Danio rerio mrpl49 (Large ribosomal subunit protein mL49)

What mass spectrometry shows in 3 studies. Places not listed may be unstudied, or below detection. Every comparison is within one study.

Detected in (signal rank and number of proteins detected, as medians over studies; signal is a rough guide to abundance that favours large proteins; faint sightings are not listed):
liver | #2300 of 5200 (1 study)
embryo | #2300 of 3800 (1 study)
ventricle | #3400 of 5000 (1 study)